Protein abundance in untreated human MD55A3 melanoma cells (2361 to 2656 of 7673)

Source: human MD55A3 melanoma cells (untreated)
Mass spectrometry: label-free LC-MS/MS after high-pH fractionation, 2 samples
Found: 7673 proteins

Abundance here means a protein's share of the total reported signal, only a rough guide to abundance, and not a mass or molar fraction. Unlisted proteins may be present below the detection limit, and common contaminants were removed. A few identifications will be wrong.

| gene name | abundance (ppm) |
| --- | --- |
| CHP1 | 35 |
| MVB12A | 35 |
| BAG2 | 35 |
| TERF2IP | 34 |
| PPP4R1 | 34 |
| AFG2A | 34 |
| AIDA | 34 |
| MED15 | 34 |
| KHDC4 | 34 |
| FNDC3B | 34 |
| ARHGEF7 | 34 |
| MOGS | 34 |
| CPNE3 | 34 |
| PRPSAP1 | 34 |
| NEK7 | 34 |
| LBR | 34 |
| PNP | 34 |
| ACSL4 | 34 |
| RPL39/RPL39P5 | 34 |
| IRS2 | 34 |
| PPME1 | 34 |
| SNX9 | 34 |
| ZFAND5 | 34 |
| MZT2A | 34 |
| LARP7 | 34 |
| DCAF1 | 34 |
| CSNK1D | 34 |
| CHRAC1 | 34 |
| NIF3L1 | 34 |
| CPPED1 | 34 |
| PPM1B | 34 |
| TSC2 | 34 |
| CDK2AP1 | 34 |
| AUP1 | 34 |
| RBM5 | 34 |
| EPS15L1 | 34 |
| PCNT | 34 |
| MECP2 | 33 |
| RIC8A | 33 |
| KIF14 | 33 |
| VPS35 | 33 |
| JUP | 33 |
| GTF3C5 | 33 |
| GCC1 | 33 |
| KDM1A | 33 |
| PTK7 | 33 |
| UTP15 | 33 |
| SPC25 | 33 |
| RING1 | 33 |
| C3 | 33 |
| MYO1E | 33 |
| UBQLN2 | 33 |
| FYTTD1 | 33 |
| ZNF384 | 33 |
| SLC25A6 | 33 |
| HEBP1 | 33 |
| HDGFL2 | 33 |
| DNAJC9 | 33 |
| CDKN2C | 33 |
| SCAF1 | 33 |
| ASCC3 | 33 |
| TSC22D4 | 33 |
| MLST8 | 33 |
| MICOS13 | 33 |
| MYSM1 | 33 |
| MRPL27 | 33 |
| DNAJC17 | 33 |
| IST1 | 33 |
| WNT5A | 33 |
| MYG1 | 32 |
| TOP2A | 32 |
| VPS13C | 32 |
| KIDINS220 | 32 |
| RSL24D1 | 32 |
| ALDH7A1 | 32 |
| HMGCR | 32 |
| TBC1D4 | 32 |
| MAZ | 32 |
| MCRIP1 | 32 |
| CD2AP | 32 |
| SF3B6 | 32 |
| MMAB | 32 |
| EMC2 | 32 |
| GFM2 | 32 |
| CPD | 32 |
| DNAAF10 | 32 |
| SLC25A1 | 32 |
| ALDH6A1 | 32 |
| IWS1 | 32 |
| AAK1 | 32 |
| CXXC1 | 32 |
| C8orf33 | 32 |
| GATD1 | 32 |
| NOP53 | 32 |
| VPS11 | 31 |
| TACC3 | 31 |
| OTUD7B | 31 |
| SEC23IP | 31 |
| DHFR | 31 |
| ADAM10 | 31 |
| EML3 | 31 |
| VPS37B | 31 |
| CD2BP2 | 31 |
| PHRF1 | 31 |
| MDN1 | 31 |
| CHMP4A | 31 |
| APOL2 | 31 |
| CCDC137 | 31 |
| CTBP2 | 31 |
| CLPTM1 | 31 |
| CEP41 | 31 |
| AP1M1 | 31 |
| DMAP1 | 31 |
| TMED4 | 31 |
| RPS19BP1 | 31 |
| ITSN1 | 31 |
| MTR | 31 |
| FN1 | 31 |
| RDH14 | 31 |
| TRIM65 | 31 |
| SLC4A7 | 31 |
| CRTAP | 31 |
| CTDP1 | 31 |
| TARBP1 | 30 |
| DCTN3 | 30 |
| PLPBP | 30 |
| PPIG | 30 |
| CHMP2B | 30 |
| MOV10 | 30 |
| POLR3D | 30 |
| BID | 30 |
| EXOC3 | 30 |
| EEFSEC | 30 |
| AMBRA1 | 30 |
| MEF2D | 30 |
| BOLA3 | 30 |
| SYAP1 | 30 |
| KIAA1143 | 30 |
| LSM14B | 30 |
| NDUFB1 | 30 |
| YES1 | 30 |
| PTPRF | 30 |
| GTF2E1 | 30 |
| ANP32E | 30 |
| CDH19 | 30 |
| EIF4E | 30 |
| TIMM13 | 30 |
| MRPL37 | 30 |
| DAPK3 | 30 |
| TRIR | 30 |
| ERVK3-1 | 30 |
| NGFR | 30 |
| AMD1 | 30 |
| TRMT6 | 30 |
| ILVBL | 30 |
| PRPS2 | 30 |
| RNGTT | 29 |
| MAGED1 | 29 |
| PBXIP1 | 29 |
| NDUFA1 | 29 |
| NAB2 | 29 |
| CWC15 | 29 |
| SNAPIN | 29 |
| ATXN10 | 29 |
| COA6 | 29 |
| HMMR | 29 |
| NOM1 | 29 |
| HLA-DPB1 | 29 |
| NCBP3 | 29 |
| NDUFS5 | 29 |
| KCMF1 | 29 |
| WASHC2A | 29 |
| SCYL1 | 29 |
| CCDC22 | 29 |
| SP3 | 29 |
| ZNF687 | 29 |
| PSMB8 | 29 |
| STAT3 | 29 |
| PAFAH1B2 | 29 |
| COA7 | 29 |
| GCSH | 29 |
| GLI2 | 29 |
| CDK12 | 29 |
| PRKRA | 29 |
| RDH11 | 29 |
| AP1B1 | 29 |
| FN3KRP | 29 |
| CHCHD2 | 29 |
| PPP1CB | 29 |
| NMT1 | 29 |
| DIS3L2 | 29 |
| RELB | 29 |
| PRPS1 | 29 |
| PSMG1 | 29 |
| CPSF1 | 29 |
| SEH1L | 29 |
| CDCA8 | 29 |
| NEMF | 29 |
| ATP13A1 | 29 |
| RNF2 | 29 |
| CSNK2A2 | 29 |
| MRPL4 | 29 |
| RNF31 | 29 |
| UTP6 | 29 |
| RTF1 | 29 |
| MRPL23 | 29 |
| PPHLN1 | 29 |
| TFAP4 | 29 |
| EP400 | 29 |
| MRPL46 | 29 |
| CENPE | 29 |
| SCAF11 | 29 |
| RRP36 | 29 |
| FMR1 | 29 |
| GOLGA5 | 29 |
| NIPBL | 28 |
| PGRMC2 | 28 |
| MRPS11 | 28 |
| DDX39A | 28 |
| ZNF800 | 28 |
| ITGB5 | 28 |
| DRAP1 | 28 |
| ZNF593 | 28 |
| POLR1H | 28 |
| THOC6 | 28 |
| CYB5A | 28 |
| EGLN1 | 28 |
| BCAR1 | 28 |
| RASSF8 | 28 |
| MAK16 | 28 |
| CD99 | 28 |
| DSG2 | 28 |
| SLU7 | 28 |
| MAP2 | 28 |
| TSPYL1 | 28 |
| CTR9 | 28 |
| UFL1 | 28 |
| SZRD1 | 28 |
| BAZ2A | 28 |
| KIAA1217 | 28 |
| TXNDC9 | 28 |
| MRPS18A | 28 |
| SLC16A1 | 28 |
| SMC5 | 28 |
| USP15 | 28 |
| DOCK4 | 28 |
| WDR26 | 28 |
| MAP1S | 28 |
| PPA2 | 28 |
| PHF3 | 28 |
| CRNKL1 | 28 |
| MRFAP1 | 28 |
| ME2 | 28 |
| GAK | 28 |
| H0YC42 | 28 |
| MVD | 28 |
| FAM98A | 28 |
| MRPL51 | 27 |
| SBNO1 | 27 |
| ISG20L2 | 27 |
| PALM2AKAP2 | 27 |
| AKAP13 | 27 |
| CLASP2 | 27 |
| RAI1 | 27 |
| RILPL1 | 27 |
| EXOSC9 | 27 |
| TOMM6 | 27 |
| NDUFA6 | 27 |
| CDKN1A | 27 |
| CGGBP1 | 27 |
| MORF4L2 | 27 |
| TCF20 | 27 |
| UBFD1 | 27 |
| ADK | 27 |
| PDCD4 | 27 |
| TBCK | 27 |
| ANKHD1 | 27 |
| TUBGCP3 | 27 |
| RNF114 | 27 |
| CUL2 | 27 |
| MLEC | 27 |
| ARFGAP1 | 27 |
| REPIN1 | 27 |
| MMUT | 27 |
| OTUB1 | 27 |
| BAZ1A | 27 |
| RANBP10 | 27 |
| PREP | 27 |
| WDR36 | 27 |
| KLC4 | 27 |
| ALCAM | 27 |
| GPKOW | 27 |
| AGO2 | 27 |
| TBCE | 27 |
| NSRP1 | 27 |
| TACC1 | 27 |